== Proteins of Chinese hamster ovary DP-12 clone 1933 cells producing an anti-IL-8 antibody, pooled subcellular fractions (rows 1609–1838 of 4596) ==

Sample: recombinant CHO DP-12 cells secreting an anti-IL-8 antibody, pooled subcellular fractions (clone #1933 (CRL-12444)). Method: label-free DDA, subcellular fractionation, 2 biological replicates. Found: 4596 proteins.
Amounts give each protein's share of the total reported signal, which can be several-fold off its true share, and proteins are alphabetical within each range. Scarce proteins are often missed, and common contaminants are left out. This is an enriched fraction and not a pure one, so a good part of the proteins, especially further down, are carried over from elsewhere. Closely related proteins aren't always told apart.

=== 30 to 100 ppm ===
Symbol	Protein id	Protein name
CARKD	G3I1T8	ATP-dependent (S)-NAD(P)H-hydrate dehydratase
CIAPIN1	G3HIL4	Anamorsin
DNPH1	G3HYT5	2-deoxynucleoside 5-phosphate N-hydrolase 1
FEN1	G3IFK1	Flap endonuclease 1
H671_1g1217	G3IKP7	Putative RNA-binding protein 15
H671_1g1516	G3HR78	Kinesin light chain 4
H671_1g2311	G3HJH9	Replication protein A 14 kDa subunit
H671_1g2912	G3I1D5	NADH dehydrogenase [ubiquinone] 1 beta subcomplex subunit 5
H671_1g3558	G3IFV2	Exocyst complex component 1
H671_21068	G3HNQ5	Phospholipase D3
H671_2g6218	G3HH63	Phospholipase A-2-activating protein
H671_3g9054	G3I4H1	Mitogen-activated protein kinase
H671_3g9528	G3HCX5	Glutaryl-CoA dehydrogenase
H671_3g9864	G3HD23	NADH dehydrogenase [ubiquinone] 1 beta subcomplex subunit 7
H671_3g9963	G3HCX3	Deoxyribonuclease-2-alpha
H671_5g13749	G3HU16	Protoporphyrinogen oxidase
H671_5g15035	G3HF74	NADH dehydrogenase [ubiquinone] iron-sulfur protein 7
H671_7g18683	G3HM07	Transmembrane protein
H671_xg19932	G3IBH0	Metalloproteinase inhibitor 1
I79_000038	G3GR95	La-related protein 4B
I79_000047	G3GRA4	Protein enabled-like
I79_000110	G3GRG4	Prospero homeobox protein 1
I79_000114	G3GRG8	Ras GTPase-activating protein-binding protein 1
I79_000135	G3GRI8	cAMP-regulated phosphoprotein 19
I79_000174	G3GRM2	Disintegrin and metalloproteinase domain-containing protein 10
I79_000257	G3GRW2	Neighbor of COX4
I79_000302	G3GRZ5	MICOS complex subunit
I79_000375	G3GS63	TATA element modulatory factor
I79_000602	G3GSI7	Large subunit GTPase 1-like
I79_000633	G3GSL6	UBX domain-containing protein 7
I79_000648	G3GSN1	Oxysterol-binding protein
I79_000762	G3GSZ0	Plastin-1
I79_000839	G3GT65	ATP synthase subunit O, mitochondrial
I79_001225	G3GU73	Ras-related protein Rab-35
I79_001362	G3GUK0	Putative fructose-2,6-bisphosphatase TIGAR
I79_001391	G3GUM6	Glyceraldehyde-3-phosphate dehydrogenase
I79_001402	G3GUN6	COP9 signalosome complex subunit 7a
I79_001457	G3GUT3	Ras GTPase-activating protein-binding protein 1
I79_001560	G3GV30	Echinoderm microtubule-associated protein-like 4
I79_001634	G3GVA0	Golgin subfamily A member 4
I79_001717	G3GVH8	Protein flightless-1-like
I79_001722	G3GVI3	Serine hydroxymethyltransferase
I79_001729	G3GVJ0	Aldehyde dehydrogenase
I79_001897	G3GVZ1	Transcription factor BTF3
I79_001948	G3GW36	Transmembrane protein 106B
I79_001970	G3GW53	Epithelial cell transforming sequence 2 oncogene-like
I79_002255	G3GWX0	Exocyst complex component 2
I79_002260	G3GWX5	ATPase WRNIP1
I79_002283	G3GWZ6	Nucleoside-triphosphatase C1orf57
I79_002464	G3GXH4	Cell division protein kinase 6
I79_002836	G3GYG0	Vitamin K-dependent protein S
I79_002879	G3GYJ9	ADP-ribosylation factor GTPase-activating protein 2
I79_003112	G3GZ81	ADP-ribosylation factor 5
I79_003262	G3GZG1	Toll-like receptor 9
I79_003425	G3GZX7	Phosphatidylinositol 4-kinase type 2-alpha
I79_003561	G3H0A7	Eukaryotic translation initiation factor 3 subunit H
I79_003792	G3H0X2	Leucine-rich repeat-containing protein 57
I79_003892	G3H168	PDZ and LIM domain protein 7
I79_003918	G3H194	Clathrin light chain
I79_003961	G3H1D6	A kinase anchor protein 1, mitochondrial
I79_004121	G3H1T8	Alkylglycerone-phosphate synthase
I79_004169	G3H1X7	Trans-2-enoyl-CoA reductase, mitochondrial
I79_004215	G3H215	40S ribosomal protein SA
I79_004254	G3H283	N-alpha-acetyltransferase 25, NatB auxiliary subunit
I79_004263	G3H292	Ataxin-2
I79_004314	G3H268	CAP-Gly domain-containing linker protein 1
I79_004459	G3H2P1	F-box/LRR-repeat protein 2
I79_004645	G3H337	tRNA-nucleotidyltransferase 1, mitochondrial
I79_004717	G3H3A2	Protein AHNAK2
I79_004734	G3H3B9	Carbonyl reductase family member 4
I79_004826	G3H3H9	Aminopeptidase B
I79_005078	G3H478	Armadillo repeat-containing protein 6
I79_005175	G3H4H4	Epidermal growth factor receptor substrate 15-like 1
I79_005220	G3H4L4	Serine/threonine-protein kinase Nek10
I79_005225	G3H4M0	Transcription factor A, mitochondrial
I79_005231	G3H4M6	Neurolysin, mitochondrial
I79_005283	G3H4S3	Heat shock 70 kDa protein 13
I79_005318	G3H4V4	Serine/threonine-protein kinase 25
I79_005325	G3H4W2	D-2-hydroxyglutarate dehydrogenase, mitochondrial
I79_005452	G3H577	Ganglioside GM2 activator
I79_005529	G3H5E2	Band 4.1-like protein 5
I79_005865	G3H6B1	Transmembrane emp24 domain-containing protein 1
I79_005931	G3H6H1	Arylacetamide deacetylase-like 1
I79_005953	G3H6J1	Mitogen-activated protein kinase kinase kinase kinase 4
I79_006036	G3H6R7	Sphingosine-1-phosphate lyase 1
I79_006057	G3H6T8	Vacuolar protein sorting-associated protein 26A
I79_006071	G3H6V0	PH and SEC7 domain-containing protein 3
I79_006094	G3H6X4	Splicing factor 3B subunit 5
I79_006261	G3H7D1	Guanine nucleotide-binding protein subunit gamma
I79_006311	G3H7H9	Syntaxin-6
I79_006440	G3H7U7	Electron transfer flavoprotein-ubiquinone oxidoreductase, mitochondrial
I79_006606	G3H8A6	Protein VPRBP
I79_006673	G3H8H3	Nck-associated protein 1
I79_006720	G3H8L7	Ras-related protein Rab-5A
I79_006766	G3H8Q6	Importin subunit alpha
I79_006815	G3H8V4	Phospholipid transfer protein
I79_006839	G3H8Z0	GDP-fucose protein O-fucosyltransferase 2
I79_006913	G3H951	Importin subunit alpha
I79_007370	G3HAC2	Interferon-inducible double stranded RNA-dependent protein kinase activator A
I79_007372	G3HAC4	Peptidylprolyl isomerase
I79_007521	G3HAR3	RNA-binding protein 12
I79_007602	G3HAZ0	SLIT-ROBO Rho GTPase-activating protein 2
I79_007802	G3HBH4	Low molecular weight phosphotyrosine protein phosphatase
I79_007916	G3HBW5	SUMO-conjugating enzyme
I79_007941	G3HBN7	28S ribosomal protein S34, mitochondrial
I79_008035	G3HBZ7	HCLS1-associated protein X-1
I79_008093	G3HC89	39S ribosomal protein L14, mitochondrial
I79_008235	G3HCM4	CAAX prenyl protease 1-like
I79_008479	G3HDA0	Eukaryotic translation elongation factor 1 epsilon-1
I79_008629	G3HDP3	Sperm-specific antigen 2-like
I79_008731	G3HDW4	Acyl-coenzyme A thioesterase 13
I79_008975	G3HEJ1	Neuroplastin
I79_009136	G3HEY8	Nucleotide exchange factor SIL1
I79_009214	G3HF59	DNA-directed RNA polymerases I, II, and III subunit RPABC1
I79_009270	G3HFB4	Splicing factor 3A subunit 2
I79_009274	G3HFB8	U6 snRNA-associated Sm-like protein LSm7
I79_009353	G3HFJ5	Signal recognition particle receptor subunit alpha
I79_009403	G3HFP0	Adrenodoxin, mitochondrial
I79_009468	G3HFV1	La-related protein 1
I79_009498	G3HFY1	Protein phosphatase 1F
I79_009685	G3HGF9	Protein transport protein Sec23A
I79_009834	G3HGU3	Disabled-like 2
I79_010108	G3HHK4	Phosducin-like protein 3
I79_010261	G3HHZ9	Delta-aminolevulinic acid dehydratase
I79_010439	G3HIH0	UPF0480 protein C15orf24-like
I79_010528	G3HIQ3	Activated RNA polymerase II transcriptional coactivator p15
I79_010535	G3HIQ9	Golgi phosphoprotein 3
I79_011171	G3HKF1	Alpha-methylacyl-CoA racemase
I79_011292	G3HKR3	Tyrosine-protein phosphatase non-receptor type 23
I79_011362	G3HKX9	Polypeptide N-acetylgalactosaminyltransferase
I79_011366	G3HKY3	Plasma membrane calcium-transporting ATPase 1
I79_011418	G3HL33	Zyxin
I79_011776	G3HM30	Zinc finger protein 622
I79_011787	G3HM39	Kinase D-interacting substrate of 220 kDa
I79_011872	G3HMC0	Transcriptional activator protein Pur-beta
I79_012072	G3HMV5	Hydroxymethylglutaryl-CoA lyase, mitochondrial
I79_012084	G3HMU3	Serine/arginine repetitive matrix protein 1
I79_012098	G3HMW9	AFG3-like protein 2
I79_012210	G3HN76	Polyadenylate-binding protein 4
I79_012217	G3HN81	Peptidyl-prolyl cis-trans isomerase E
I79_012483	G3HNY2	Copper-transporting ATPase 1
I79_012570	G3HP64	Sequestosome-1
I79_012801	G3HPT1	Cytochrome c oxidase subunit 6B1
I79_012806	G3HPT5	Glyceraldehyde-3-phosphate dehydrogenase, testis-specific
I79_012871	G3HPY5	U4/U6.U5 tri-snRNP-associated protein 2
I79_012888	G3HQ01	E3 ubiquitin-protein ligase KCMF1
I79_012964	G3HQ70	Liprin-alpha-1
I79_012995	G3HQ99	Programmed cell death protein 10
I79_013109	G3HQK5	UDP-N-acetylhexosamine pyrophosphorylase
I79_013208	G3HQV2	Serine/threonine-protein kinase OSR1
I79_013258	G3HR00	NADH dehydrogenase [ubiquinone] 1 alpha subcomplex subunit 4
I79_013357	G3HR92	Golgi SNAP receptor complex member 1
I79_013360	G3HR96	Bleomycin hydrolase
I79_013368	G3HRA3	ARF GTPase-activating protein GIT1
I79_013395	G3HRD0	Matrix metalloproteinase-14
I79_013448	G3HRH7	Palmitoyltransferase
I79_013463	G3HRJ1	FACT complex subunit SSRP1
I79_013558	G3HRT6	Solute carrier family 12 member 1
I79_013660	G3HS34	Beta-type platelet-derived growth factor receptor
I79_013697	G3HS71	Vasorin
I79_013960	G3HSW2	N-terminal amino-acid N(alpha)-acetyltransferase NatA
I79_013984	G3HSY4	39S ribosomal protein L15, mitochondrial
I79_014423	G3HU20	Uncharacterized protein KIAA0090
I79_014897	G3HVB6	Clustered mitochondria protein homolog
I79_015192	G3HW44	Methionyl-tRNA synthetase, cytoplasmic
I79_015248	G3HW96	G-protein coupled receptor 143
I79_015301	G3HWE4	Nidogen-1
I79_015398	G3HWN7	Phosphoinositide phospholipase C
I79_015549	G3HX33	60S ribosomal protein L7
I79_015596	G3HX77	La-related protein 4
I79_015603	G3HX84	Gelsolin
I79_015800	G3HXN7	Beta-hexosaminidase
I79_015944	G3HY27	U2 small nuclear ribonucleoprotein B
I79_015969	G3HY52	Tyrosine-protein kinase
I79_016089	G3HYG1	Replication factor C subunit 4
I79_016238	G3HYU6	DNA-directed RNA polymerases I and III subunit RPAC1
I79_016752	G3I075	L-asparaginase
I79_016821	G3I0D9	Polymerase delta-interacting protein 3
I79_016924	G3I0N6	Coiled-coil domain-containing protein 6
I79_016947	G3I0Q8	Myosin-VI
I79_017077	G3I132	Acetoacetyl-CoA synthetase
I79_017464	G3I245	Integrin-linked kinase-associated serine/threonine phosphatase 2C
I79_017602	G3I2G0	UPF0696 protein C11orf68-like
I79_017658	G3I2M0	Sulfatase-modifying factor 2
I79_017678	G3I2N4	Lamina-associated polypeptide 2, isoforms alpha/zeta
I79_017768	G3I2X3	Casein kinase II subunit alpha
I79_017774	G3I2X8	CCR4-NOT transcription complex subunit 1
I79_018386	G3I4K4	Copper chaperone for superoxide dismutase
I79_018387	G3I4K5	RNA-binding protein 14
I79_018542	G3I501	Histone H1.0
I79_018557	G3I516	Major facilitator superfamily domain-containing protein 1
I79_018625	G3I581	Prefoldin subunit 1
I79_018828	G3I5S2	ATP synthase subunit g, mitochondrial
I79_018973	G3I661	Leucine-rich repeat and calponin-likey domain-containing protein 4
I79_019033	G3I6B8	Coatomer subunit zeta-1
I79_019118	G3I6J4	ADP-ribosylation factor 3
I79_019221	G3I6U3	ATP-dependent RNA helicase DDX54
I79_019419	G3I7D2	[3-methyl-2-oxobutanoate dehydrogenase [lipoamide]] kinase, mitochondrial
I79_019435	G3I7E7	Extended synaptotagmin-2
I79_019467	G3I7H8	Methylcrotonoyl-CoA carboxylase subunit alpha, mitochondrial
I79_019605	G3I7V6	Mannosyl-oligosaccharide glucosidase
I79_020004	G3I8X2	Long-chain-fatty-acid--CoA ligase 1
I79_020018	G3I8Y5	DNA-directed RNA polymerase subunit beta
I79_020036	G3I903	Acyl-coenzyme A thioesterase 9, mitochondrial
I79_020398	G3I9Y6	Long-chain fatty acid transport protein 4
I79_021014	G3IBJ2	Golgin subfamily A member 2
I79_021041	G3IBL5	NF-kappa-B essential modulator
I79_021099	G3IBR4	Neuronal-specific septin-3
I79_021666	G3ID93	WD repeat-containing protein 5
I79_021720	G3IDE2	39S ribosomal protein L17, mitochondrial
I79_021781	G3IDJ8	ATP-dependent 6-phosphofructokinase
I79_021901	G3IDW3	KDEL motif-containing protein 1
I79_022052	G3IEA7	Exosome complex exonuclease RRP4
I79_022112	G3IEG5	Valacyclovir hydrolase
I79_022278	G3IEX3	Peptidyl-prolyl cis-trans isomerase
I79_022534	G3IFL1	Amidophosphoribosyltransferase
I79_022627	G3IFV3	Exportin-1
I79_023000	G3IGS4	FK506-binding protein 3
I79_023431	G3IHX5	Polypyrimidine tract-binding protein 1
I79_023508	G3II46	PHD finger-like domain-containing protein 5A
I79_023785	G3IIV7	FERM domain-containing protein 8
I79_023932	G3IJ99	ATP-binding cassette sub-family D member 3
I79_024231	G3IK38	Lipoamide acyltransferase component of branched-chain alpha-keto acid dehydrogenase complex, mitochondrial
I79_024459	G3IKQ6	Cystatin-B
I79_024504	G3IKV0	PTB domain-containing engulfment adapter protein 1
I79_024609	G3IL47	Carnitine O-acetyltransferase
I79_025033	G3IM98	Signal peptidase complex subunit 2
I79_025237	G3IMU0	ADP-ribosylation factor 6
I79_025844	G3IPD7	14-3-3 protein gamma
I79_025915	G3IPK2	Protein FAM49B